Title: cct2 (T-complex protein 1 subunit beta), Xenopus tropicalis

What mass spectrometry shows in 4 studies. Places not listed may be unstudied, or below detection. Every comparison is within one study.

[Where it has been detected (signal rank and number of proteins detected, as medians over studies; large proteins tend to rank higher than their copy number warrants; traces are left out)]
  embryo  no. 47 of 1900 (1 study)
  toe tip  no. 140 of 2300 (1 study)
  back skin  no. 220 of 2100 (1 study)
  toe tip with claw  no. 300 of 2100 (1 study)

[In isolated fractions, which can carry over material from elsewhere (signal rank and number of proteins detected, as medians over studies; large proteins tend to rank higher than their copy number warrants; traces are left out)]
  skin, stratum corneum  no. 200 of 1200 (1 study)

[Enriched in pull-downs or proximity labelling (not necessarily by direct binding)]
  anti-HA immunoprecipitates from stage 8 Xenopus tropicalis embryos | HA-E2f1 pull-down vs control pull-down | 4.1x (n=2)